rsmG Ribosomal RNA small subunit methyltransferase G in Zymomonas mobilis

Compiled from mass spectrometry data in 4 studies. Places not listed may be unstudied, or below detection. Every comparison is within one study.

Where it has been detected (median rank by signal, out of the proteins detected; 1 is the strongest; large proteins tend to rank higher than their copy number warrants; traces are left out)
cultured cells [rank 860 of 1600 (4 studies, 790 to 870)]

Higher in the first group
cellobiose-adapted growth vs glucose growth, in extracellular fraction (culture supernatant) of Zymomonas mobilis ZM4 expressing Caulobacter crescentus glycosyl hydrolase GH3: 1.6-fold (n=3)
sucrose-adapted growth vs glucose growth, in extracellular fraction (culture supernatant) of Zymomonas mobilis ZM4 expressing Caulobacter crescentus glycosyl hydrolase GH3: 1.7-fold (n=3)
25% hydrolysate vs minimal medium, in Zymomonas mobilis ZM4 cultures grown anaerobically: 1.7-fold (n=3)
50% hydrolysate vs minimal medium, in Zymomonas mobilis ZM4 cultures grown anaerobically: 1.5-fold (n=3)